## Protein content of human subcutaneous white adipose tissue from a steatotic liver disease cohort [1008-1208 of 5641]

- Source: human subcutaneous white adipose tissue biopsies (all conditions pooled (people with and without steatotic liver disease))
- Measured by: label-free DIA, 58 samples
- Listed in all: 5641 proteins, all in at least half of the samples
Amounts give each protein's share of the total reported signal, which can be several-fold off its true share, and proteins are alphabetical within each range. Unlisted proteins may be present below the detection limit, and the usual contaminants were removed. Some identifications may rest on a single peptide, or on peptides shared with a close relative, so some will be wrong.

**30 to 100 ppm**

| gene | accession | protein name |
| --- | --- | --- |
| ABHD5 | Q8WTS1 | 1-acylglycerol-3-phosphate O-acyltransferase ABHD5 |
| ABLIM1 | O14639 | Actin-binding LIM protein 1 |
| ACADM | P11310 | Medium-chain specific acyl-CoA dehydrogenase, mitochondrial |
| ACAT2 | Q9BWD1 | Acetyl-CoA acetyltransferase, cytosolic |
| ADIPOQ | Q15848 | Adiponectin |
| AFM | P43652 | Afamin |
| AGPAT2 | O15120 | 1-acyl-sn-glycerol-3-phosphate acyltransferase beta |
| ALDH6A1 | Q02252 | Methylmalonate-semialdehyde/malonate-semialdehyde dehydrogenase [acylating], mitochondrial |
| AMPH | P49418 | Amphiphysin |
| ANP32B | Q92688 | Acidic leucine-rich nuclear phosphoprotein 32 family member B |
| ARCN1 | P48444 | Coatomer subunit delta |
| ARPC1B | O15143 | Actin-related protein 2/3 complex subunit 1B |
| ATP6V1B2 | P21281 | V-type proton ATPase subunit B, brain isoform |
| ATP6V1G1 | O75348 | V-type proton ATPase subunit G 1 |
| BCAM | P50895 | Basal cell adhesion molecule |
| BDH2 | Q9BUT1 | Dehydrogenase/reductase SDR family member 6 |
| BIN1 | O00499 | Myc box-dependent-interacting protein 1 |
| BLMH | Q13867 | Bleomycin hydrolase |
| BST2 | Q10589 | Bone marrow stromal antigen 2 |
| BTF3L4 | Q96K17 | Transcription factor BTF3 homolog 4 |
| C1QBP | Q07021 | Complement component 1 Q subcomponent-binding protein, mitochondrial |
| C4B | P0C0L5 | Complement C4-B |
| CA3 | P07451 | Carbonic anhydrase 3 |
| CA4 | P22748 | Carbonic anhydrase 4 |
| CACNA2D1 | P54289 | Voltage-dependent calcium channel subunit alpha-2/delta-1 |
| CAPN2 | P17655 | Calpain-2 catalytic subunit |
| CARHSP1 | Q9Y2V2 | Calcium-regulated heat-stable protein 1 |
| CAV2 | P51636 | Caveolin-2 |
| CCT2 | P78371 | T-complex protein 1 subunit beta |
| CDC5L | Q99459 | Cell division cycle 5-like protein |
| CHMP2A | O43633 | Charged multivesicular body protein 2a |
| CHMP4B | Q9H444 | Charged multivesicular body protein 4b |
| CLIC4 | Q9Y696 | Chloride intracellular channel protein 4 |
| CNPY2 | Q9Y2B0 | Protein canopy homolog 2 |
| COPS4 | Q9BT78 | COP9 signalosome complex subunit 4 |
| CORO1B | Q9BR76 | Coronin-1B |
| CRK | P46108 | Adapter molecule crk |
| CUTA | O60888 | Protein CutA |
| CYB5R1 | Q9UHQ9 | NADH-cytochrome b5 reductase 1 |
| CYC1 | P08574 | Cytochrome c1, heme protein, mitochondrial |
| CZIB | Q9NWV4 | CXXC motif containing zinc binding protein |
| DCTN3 | O75935 | Dynactin subunit 3 |
| DENND4A | Q7Z401 | C-myc promoter-binding protein |
| DNAJA2 | O60884 | DnaJ homolog subfamily A member 2 |
| DNPH1 | O43598 | 5-hydroxymethyl-dUMP N-hydrolase |
| DOP1B | Q9Y3R5 | Protein DOP1B |
| DYNC1I2 | Q13409 | Cytoplasmic dynein 1 intermediate chain 2 |
| ECM1 | Q16610 | Extracellular matrix protein 1 |
| EDF1 | O60869 | Endothelial differentiation-related factor 1 |
| EFEMP1 | Q12805 | EGF-containing fibulin-like extracellular matrix protein 1 |
| EFHD2 | Q96C19 | EF-hand domain-containing protein D2 |
| EIF2S1 | P05198 | Eukaryotic translation initiation factor 2 subunit 1 |
| EIF3G | O75821 | Eukaryotic translation initiation factor 3 subunit G |
| ELAVL1 | Q15717 | ELAV-like protein 1 |
| EMD | P50402 | Emerin |
| ENSA | O43768 | Alpha-endosulfine |
| EPDR1 | Q9UM22 | Mammalian ependymin-related protein 1 |
| ESYT2 | A0FGR8 | Extended synaptotagmin-2 |
| F12 | P00748 | Coagulation factor XII |
| FBLN1 | P23142 | Fibulin-1 |
| FKBP3 | Q00688 | Peptidyl-prolyl cis-trans isomerase FKBP3 |
| FKBP9 | O95302 | Peptidyl-prolyl cis-trans isomerase FKBP9 |
| FLOT1 | O75955 | Flotillin-1 |
| FUBP1 | Q96AE4 | Far upstream element-binding protein 1 |
| FUS | P35637 | RNA-binding protein FUS |
| G6PD | P11413 | Glucose-6-phosphate 1-dehydrogenase |
| GCLM | P48507 | Glutamate--cysteine ligase regulatory subunit |
| GET3 | O43681 | ATPase GET3 |
| GFUS | Q13630 | GDP-L-fucose synthase |
| GGT5 | P36269 | Glutathione hydrolase 5 proenzyme |
| GNAS | P63092 | Guanine nucleotide-binding protein G(s) subunit alpha isoforms short |
| GNB1 | P62873 | Guanine nucleotide-binding protein G(I)/G(S)/G(T) subunit beta-1 |
| GOLPH3L | Q9H4A5 | Golgi phosphoprotein 3-like |
| GOT2 | P00505 | Aspartate aminotransferase, mitochondrial |
| GSTK1 | Q9Y2Q3 | Glutathione S-transferase kappa 1 |
| HDGF | P51858 | Hepatoma-derived growth factor |
| HLA-DRA | P01903 | HLA class II histocompatibility antigen, DR alpha chain |
| HLA-DRB1 | P01911 | HLA class II histocompatibility antigen, DRB1 beta chain |
| HMGN4 | O00479 | High mobility group nucleosome-binding domain-containing protein 4 |
| HNRNPF | P52597 | Heterogeneous nuclear ribonucleoprotein F |
| HNRNPL | P14866 | Heterogeneous nuclear ribonucleoprotein L |
| HNRNPUL2 | Q1KMD3 | Heterogeneous nuclear ribonucleoprotein U-like protein 2 |
| HPR | P00739 | Haptoglobin-related protein |
| HSBP1 | O75506 | Heat shock factor-binding protein 1 |
| HSDL2 | Q6YN16 | Hydroxysteroid dehydrogenase-like protein 2 |
| IGHV3-64D | A0A0J9YX35 | Immunoglobulin heavy variable 3-64D |
| IGKV1-6 | A0A0C4DH72 | Immunoglobulin kappa variable 1-6 |
| IGKV2-24 | A0A0C4DH68 | Immunoglobulin kappa variable 2-24 |
| IGLV1-40 | P01703 | Immunoglobulin lambda variable 1-40 |
| IGLV2-14 | P01704 | Immunoglobulin lambda variable 2-14 |
| IGLV6-57 | P01721 | Immunoglobulin lambda variable 6-57 |
| ILF3 | Q12906 | Interleukin enhancer-binding factor 3 |
| ISOC1 | Q96CN7 | Isochorismatase domain-containing protein 1 |
| KHSRP | Q92945 | Far upstream element-binding protein 2 |
| KRT19 | P08727 | Keratin, type I cytoskeletal 19 |
| LANCL1 | O43813 | Glutathione S-transferase LANCL1 |
| LHPP | Q9H008 | Phospholysine phosphohistidine inorganic pyrophosphate phosphatase |
| LMAN2 | Q12907 | Vesicular integral-membrane protein VIP36 |
| LMNB1 | P20700 | Lamin-B1 |
| LRPAP1 | P30533 | Alpha-2-macroglobulin receptor-associated protein |
| LRRC47 | Q8N1G4 | Leucine-rich repeat-containing protein 47 |
| MACF1 | Q9UPN3 | Microtubule-actin cross-linking factor 1, isoforms 1/2/3/4/5 |
| MAP2K1 | Q02750 | Dual specificity mitogen-activated protein kinase kinase 1 |
| MAP3K5 | Q99683 | Mitogen-activated protein kinase kinase kinase 5 |
| MAP7D1 | Q3KQU3 | MAP7 domain-containing protein 1 |
| MAPK3 | P27361 | Mitogen-activated protein kinase 3 |
| MAPT | P10636 | Microtubule-associated protein tau |
| MARS1 | P56192 | Methionine--tRNA ligase, cytoplasmic |
| MATR3 | P43243 | Matrin-3 |
| MGST3 | O14880 | Glutathione S-transferase 3, mitochondrial |
| MPO | P05164 | Myeloperoxidase |
| MRC1 | P22897 | Macrophage mannose receptor 1 |
| MTCH2 | Q9Y6C9 | Mitochondrial carrier homolog 2 |
| MYADM | Q96S97 | Myeloid-associated differentiation marker |
| MYOF | Q9NZM1 | Myoferlin |
| NAMPT | P43490 | Nicotinamide phosphoribosyltransferase |
| NDUFA12 | Q9UI09 | NADH dehydrogenase [ubiquinone] 1 alpha subcomplex subunit 12 |
| NDUFA2 | O43678 | NADH dehydrogenase [ubiquinone] 1 alpha subcomplex subunit 2 |
| NEDD8 | Q15843 | Ubiquitin-like protein NEDD8 |
| NES | P48681 | Nestin |
| NIPSNAP2 | O75323 | Protein NipSnap homolog 2 |
| NIT2 | Q9NQR4 | Omega-amidase NIT2 |
| NPEPPS | P55786 | Puromycin-sensitive aminopeptidase |
| NRAS | P01111 | GTPase NRas |
| NUDC | Q9Y266 | Nuclear migration protein nudC |
| NUDCD2 | Q8WVJ2 | NudC domain-containing protein 2 |
| OTUB1 | Q96FW1 | Ubiquitin thioesterase OTUB1 |
| PAFAH1B1 | P43034 | Platelet-activating factor acetylhydrolase IB subunit beta |
| PAK2 | Q13177 | Serine/threonine-protein kinase PAK 2 |
| PALLD | Q8WX93 | Palladin |
| PC | P11498 | Pyruvate carboxylase, mitochondrial |
| PCBD2 | Q9H0N5 | Pterin-4-alpha-carbinolamine dehydratase 2 |
| PDCD6 | O75340 | Programmed cell death protein 6 |
| PFN3 | P60673 | Profilin-3 |
| PIN1 | Q13526 | Peptidyl-prolyl cis-trans isomerase NIMA-interacting 1 |
| PLP2 | Q04941 | Proteolipid protein 2 |
| PNP | P00491 | Purine nucleoside phosphorylase |
| POR | P16435 | NADPH--cytochrome P450 reductase |
| PPA2 | Q9H2U2 | Inorganic pyrophosphatase 2, mitochondrial |
| PPL | O60437 | Periplakin |
| PPP1R7 | Q15435 | Protein phosphatase 1 regulatory subunit 7 |
| PSMD10 | O75832 | 26S proteasome non-ATPase regulatory subunit 10 |
| PSMD11 | O00231 | 26S proteasome non-ATPase regulatory subunit 11 |
| PSMD13 | Q9UNM6 | 26S proteasome non-ATPase regulatory subunit 13 |
| PSMD14 | O00487 | 26S proteasome non-ATPase regulatory subunit 14 |
| RAB10 | P61026 | Ras-related protein Rab-10 |
| RAB11FIP1 | Q6WKZ4 | Rab11 family-interacting protein 1 |
| RAB14 | P61106 | Ras-related protein Rab-14 |
| RAB18 | Q9NP72 | Ras-related protein Rab-18 |
| RAB2A | P61019 | Ras-related protein Rab-2A |
| RAB5B | P61020 | Ras-related protein Rab-5B |
| RAB5C | P51148 | Ras-related protein Rab-5C |
| RAB6A | P20340 | Ras-related protein Rab-6A |
| RBP7 | Q96R05 | Retinoid-binding protein 7 |
| RHOG | P84095 | Rho-related GTP-binding protein RhoG |
| RPL14 | P50914 | Large ribosomal subunit protein eL14 |
| RPL18A | Q02543 | Large ribosomal subunit protein eL20 |
| RPL23A | P62750 | Large ribosomal subunit protein uL23 |
| RPL5 | P46777 | Large ribosomal subunit protein uL18 |
| RPS28 | P62857 | Small ribosomal subunit protein eS28 |
| RRBP1 | Q9P2E9 | Ribosome-binding protein 1 |
| RTN1 | Q16799 | Reticulon-1 |
| SCCPDH | Q8NBX0 | Saccharopine dehydrogenase-like oxidoreductase |
| SFXN3 | Q9BWM7 | Sideroflexin-3 |
| SH3KBP1 | Q96B97 | SH3 domain-containing kinase-binding protein 1 |
| SLC25A11 | Q02978 | Mitochondrial 2-oxoglutarate/malate carrier protein |
| SLC25A24 | Q6NUK1 | Mitochondrial adenyl nucleotide antiporter SLC25A24 |
| SLC25A25 | Q6KCM7 | Mitochondrial adenyl nucleotide antiporter SLC25A25 |
| SLC25A3 | Q00325 | Solute carrier family 25 member 3 |
| SLC35A4 | L0R6Q1 | SLC35A4 upstream open reading frame protein |
| SNU13 | P55769 | NHP2-like protein 1 |
| SNX5 | Q9Y5X3 | Sorting nexin-5 |
| SNX6 | Q9UNH7 | Sorting nexin-6 |
| SORBS2 | O94875 | Sorbin and SH3 domain-containing protein 2 |
| SORBS3 | O60504 | Vinexin |
| SRP9 | P49458 | Signal recognition particle 9 kDa protein |
| SRSF1 | Q07955 | Serine/arginine-rich splicing factor 1 |
| SRSF6 | Q13247 | Serine/arginine-rich splicing factor 6 |
| STAT1 | P42224 | Signal transducer and activator of transcription 1-alpha/beta |
| STMN1 | P16949 | Stathmin |
| STOML2 | Q9UJZ1 | Stomatin-like protein 2, mitochondrial |
| STXBP1 | P61764 | Syntaxin-binding protein 1 |
| SUCLG2 | Q96I99 | Succinate--CoA ligase [GDP-forming] subunit beta, mitochondrial |
| SURF4 | O15260 | Surfeit locus protein 4 |
| TDRD7 | Q8NHU6 | Tudor domain-containing protein 7 |
| TMED10 | P49755 | Transmembrane emp24 domain-containing protein 10 |
| TMPO | P42166 | Lamina-associated polypeptide 2, isoform alpha |
| TMX1 | Q9H3N1 | Thioredoxin-related transmembrane protein 1 |
| TOLLIP | Q9H0E2 | Toll-interacting protein |
| TOMM20 | Q15388 | Mitochondrial import receptor subunit TOM20 homolog |
| TPP1 | O14773 | Tripeptidyl-peptidase 1 |
| U2AF2 | P26368 | Splicing factor U2AF 65 kDa subunit |
| UBE2V2 | Q15819 | Ubiquitin-conjugating enzyme E2 variant 2 |
| UBL5 | Q9BZL1 | Ubiquitin-like protein 5 |
| UBQLN1 | Q9UMX0 | Ubiquilin-1 |
| UFC1 | Q9Y3C8 | Ubiquitin-fold modifier-conjugating enzyme 1 |
| UFM1 | P61960 | Ubiquitin-fold modifier 1 |
| VCAN | P13611 | Versican core protein |
| VKORC1L1 | Q8N0U8 | Vitamin K epoxide reductase complex subunit 1-like protein 1 |
| VPS29 | Q9UBQ0 | Vacuolar protein sorting-associated protein 29 |
| XRCC6 | P12956 | X-ray repair cross-complementing protein 6 |